Title: Lipid changes in human HCT 116 colorectal cancer spheroids treated with cerulenin

Cerulenin is a fungal natural product that covalently blocks the condensing (ketoacyl synthase) step of fatty acid synthase, the enzyme that makes palmitate de novo. HCT 116 colorectal cancer spheroids were exposed to cerulenin at their IC50 for 48 hours and compared with untreated spheroids. Lipids were measured by LC-MS and quantified per microgram of protein.

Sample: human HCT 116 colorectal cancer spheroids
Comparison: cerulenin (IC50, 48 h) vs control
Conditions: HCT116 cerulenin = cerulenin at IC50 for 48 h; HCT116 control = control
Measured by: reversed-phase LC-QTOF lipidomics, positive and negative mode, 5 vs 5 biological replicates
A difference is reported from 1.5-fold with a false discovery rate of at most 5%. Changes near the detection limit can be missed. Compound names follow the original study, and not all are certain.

Of 541 compounds compared, 119 were higher and 37 lower in “HCT116 cerulenin” than in “HCT116 control”.

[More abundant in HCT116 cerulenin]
metabolite	factor	replicates_agreeing	q
Cer 18:0;O2/18:0	8.4-fold	5/5	4e-09
PC O-38:6	6.2-fold	5/5	1e-08
Cer 18:0;O2/16:0	5.3-fold	5/5	8e-08
Cer 18:0;O2/14:0	4.6-fold	5/5	3e-07
PI 38:5	4.2-fold	5/5	1e-07
HexCer 34:0;O2	4.2-fold	5/5	5e-08
PC O-18:1_20:4	4.1-fold	5/5	1e-07
PC O-18:0_20:4	3.9-fold	5/5	2e-07
Cer 18:0;O2/20:0	3.8-fold	5/5	4e-07
PC O-14:1_22:5	3.8-fold	5/5	2e-07
PC O-16:0_20:4	3.7-fold	5/5	5e-07
PC O-40:6	3.6-fold	5/5	0.0002
Cer 18:1;O2/16:0	3.2-fold	5/5	7e-07
SM 40:1;O2	2.8-fold	5/5	3e-06
PI 18:1_18:1	2.7-fold	5/5	5e-07
PC 16:0_14:1	2.6-fold	5/5	3e-06
PC O-32:1	2.6-fold	5/5	3e-06
PC 34:3	2.6-fold	5/5	3e-06
PC O-16:1_20:4	2.6-fold	5/5	7e-06
Cer 18:1;O2/18:0	2.5-fold	5/5	7e-06
PC O-16:2_18:0	2.5-fold	5/5	1e-05
PC O-14:0_16:1	2.4-fold	5/5	3e-05
PE P-18:1_18:2	2.4-fold	5/5	3e-06
PC O-18:0_18:1	2.4-fold	5/5	7e-06
PC 35:3	2.4-fold	5/5	7e-05
SM 38:0;O2	2.3-fold	5/5	1e-05
Cer 18:1;O2/26:1	2.3-fold	5/5	2e-05
PC 36:4	2.3-fold	5/5	5e-05
PC 28:1	2.3-fold	5/5	4e-05
PI 38:6	2.3-fold	5/5	2e-05
PC 16:1_18:2	2.2-fold	5/5	7e-05
HexCer 42:1;O2	2.2-fold	5/5	1e-05
PI 18:0_22:6	2.2-fold	5/5	1e-05
PI 16:1_18:1	2.2-fold	5/5	4e-06
PC O-16:1_22:6	2.2-fold	5/5	3e-05
TG 15:0_18:1_22:6	2.1-fold	5/5	8e-05
TG 16:1_18:1_22:6	2.1-fold	5/5	7e-05
PE O-18:0_18:1	2.1-fold	5/5	1e-05
SM 38:4;O2	2.1-fold	5/5	1e-05
Cer 18:1;O2/26:0	2.1-fold	5/5	6e-05
Cer 18:0;O2/26:0	2.1-fold	5/5	8e-05
PI 38:4	2.1-fold	5/5	2e-05
TG 18:1_18:1_22:6	2.1-fold	5/5	6e-05
PC O-40:8	2-fold	5/5	7e-05
Cer 18:1;O2/24:1	2-fold	5/5	8e-05
PC 16:0_18:3	2-fold	5/5	2e-05
PC 16:1_20:4	2-fold	5/5	0.0002
PI 32:2	2-fold	5/5	3e-05
PG 16:0_16:1	2-fold	5/5	6e-05
HexCer 18:0;O2/22:0	2-fold	5/5	7e-05
PC O-18:1_18:1	2-fold	5/5	6e-05
PC 16:1_20:2	1.9-fold	5/5	0.0006
PC O-38:5	1.9-fold	5/5	0.003
TG 16:1_16:1_22:6	1.9-fold	5/5	0.0003
PC 16:1_16:1	1.9-fold	5/5	6e-05
SM 44:1;O2	1.9-fold	5/5	0.0001
Cer 18:1;O2/14:0	1.9-fold	5/5	0.0002
PC O-16:1_22:5	1.9-fold	5/5	6e-05
FA 20:5	1.9-fold	5/5	0.002
PC 16:0_18:2	1.9-fold	5/5	0.0002
TG 16:0_16:1_22:6	1.9-fold	5/5	0.0002
Cer 18:0;O2/24:0;O	1.9-fold	5/5	0.0002
SM 18:0;O2/16:0	1.9-fold	5/5	0.0003
PC O-34:3	1.9-fold	5/5	0.0003
PC O-18:0_18:2	1.9-fold	5/5	0.002
Cer 18:1;O2/24:0;O	1.8-fold	5/5	0.0003
Cer 18:0;O3/24:0(2OH)	1.8-fold	5/5	0.001
Cer 18:1;O2/20:0	1.8-fold	5/5	0.0003
TG 18:0_20:4_22:6	1.8-fold	5/5	0.0006
PC 16:1_17:1	1.8-fold	5/5	0.0003
TG 16:0_18:1_22:6	1.8-fold	5/5	0.0005
TG 16:1_18:1_22:5	1.8-fold	5/5	0.0008
HexCer 18:1;O2/24:1	1.8-fold	5/5	0.0005
PC O-18:2_18:1	1.7-fold	5/5	0.0003
PC 18:0_20:5	1.7-fold	5/5	9e-05
PG 16:1_16:1	1.7-fold	5/5	0.0002
DG 18:1_18:1	1.7-fold	5/5	0.001
SM 36:2;O2	1.7-fold	5/5	0.0006
Cer 18:1;O2/22:0	1.7-fold	5/5	0.0005
TG 16:1_18:1_20:5	1.7-fold	5/5	0.002
TG 16:0_20:4_22:6	1.7-fold	5/5	0.001
PC O-36:3	1.7-fold	5/5	0.0004
PI 36:3	1.7-fold	5/5	0.0003
PI 18:0_18:1	1.7-fold	5/5	0.0001
PC O-16:0_16:1	1.7-fold	5/5	0.0001
TG 18:1_18:1_22:5	1.7-fold	5/5	0.0005
PI 16:0_16:1	1.7-fold	5/5	0.0003
PI 16:0_18:1	1.7-fold	5/5	0.002
PI 18:0_20:3	1.7-fold	5/5	0.0002
TG 18:1_20:4_22:6	1.7-fold	5/5	0.002
PC 14:0_16:1	1.7-fold	5/5	0.0003
PC O-16:1_16:1	1.7-fold	5/5	0.0006
PC O-15:1_18:1	1.7-fold	5/5	0.0002
DG 16:1_18:1	1.7-fold	5/5	0.001
TG 18:1_20:1_22:6	1.7-fold	5/5	0.001
PC 15:0_16:1	1.7-fold	5/5	0.0006
PC O-34:2	1.7-fold	5/5	0.0009
DG 16:1_16:1	1.6-fold	5/5	0.0009
TG 16:0_17:1_22:5	1.6-fold	5/5	0.002
PC O-16:0_18:1	1.6-fold	5/5	0.003
PC O-33:1	1.6-fold	5/5	0.003
PC O-16:1_18:1	1.6-fold	5/5	0.002
PI 38:2	1.6-fold	5/5	0.0004
TG 12:0_16:0_22:6	1.6-fold	5/5	0.005
TG 14:1_18:1_20:4	1.6-fold	5/5	0.003
SM 18:0;O2/14:0	1.6-fold	5/5	0.004
TG 18:0_18:1_22:6	1.6-fold	5/5	0.002
Cer 18:1;O2/24:0	1.6-fold	5/5	0.002
PC 18:1_18:2	1.6-fold	5/5	0.0003
TG 16:1_18:1_18:2	1.6-fold	5/5	0.002
TG 18:1_18:1_20:5	1.6-fold	5/5	0.002
TG 17:1_18:1_18:1	1.5-fold	5/5	0.002
SM 44:2;O2	1.5-fold	5/5	0.002
TG 16:0_18:1_20:5	1.5-fold	5/5	0.003
TG 16:1_18:1_20:4	1.5-fold	5/5	0.005
TG 16:1_17:1_18:1	1.5-fold	5/5	0.003
TG 18:1_20:4_20:4	1.5-fold	5/5	0.004
TG 16:1_16:1_18:2	1.5-fold	5/5	0.006
PI 18:0_22:5	1.5-fold	5/5	0.001

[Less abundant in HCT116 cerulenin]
name	factor	replicates_agreeing	q
PS 40:6	4.6-fold	5/5	1e-07
PC 42:0	3.5-fold	5/5	1e-05
PC 40:0	3.4-fold	5/5	3e-06
PC 15:0_18:0	3.3-fold	5/5	0.0004
CAR 22:0	3.1-fold	5/5	0.0003
CAR 22:1	2.8-fold	5/5	0.0009
PC 14:0_16:0	2.7-fold	5/5	4e-06
CAR 24:1	2.7-fold	5/5	0.0006
CAR 24:0	2.6-fold	5/5	0.001
PC 15:0_16:0	2.4-fold	5/5	7e-06
CAR 20:0	2.3-fold	5/5	0.004
PC 38:0	2.3-fold	5/5	5e-05
PG 18:1_20:3	2.2-fold	5/5	3e-05
PC 16:0_16:0	2.2-fold	5/5	2e-05
PC 16:0_18:0	2.2-fold	5/5	3e-05
PG 18:1_22:6	2-fold	5/5	0.0002
PE O-18:1_16:0	1.9-fold	5/5	2e-05
PE O-16:1_16:0	1.9-fold	5/5	2e-05
PE 24:0_18:1	1.8-fold	5/5	6e-05
PE P-18:0_16:0	1.8-fold	5/5	7e-05
CAR 20:1	1.8-fold	5/5	0.03
PS 40:4	1.8-fold	5/5	8e-05
PC 44:2	1.8-fold	5/5	0.0002
LPC 16:0	1.7-fold	5/5	0.002
PC 42:2	1.7-fold	5/5	0.0007
PE 34:0	1.6-fold	5/5	0.002
PC 40:1	1.6-fold	5/5	0.002
PC O-29:0	1.6-fold	5/5	0.02
PC 14:0_14:0	1.6-fold	5/5	0.0006
PC O-33:9	1.6-fold	5/5	0.004
PC O-16:0_14:0	1.6-fold	5/5	0.001
PC O-16:0_16:0	1.6-fold	5/5	0.002
PC 34:0	1.6-fold	5/5	0.03
PC 32:0	1.6-fold	5/5	0.003
PE 18:0_22:6	1.5-fold	5/5	0.0009
PA 18:1_18:1	1.5-fold	5/5	0.002
PC O-16:1_16:0	1.5-fold	5/5	0.003

Dihydroceramides and ceramides with saturated chains rise most, for example Cer 18:0;O2/18:0 and Cer 18:0;O2/16:0. Fully saturated phosphatidylcholines such as PC 16:0_16:0 and PC 14:0_16:0 fall, consistent with less palmitate being made. Long-chain acylcarnitines also drop, which fits the known inhibition of mitochondrial fatty acid uptake by malonyl-CoA that builds up when FASN is blocked, though cerulenin also has off-target effects.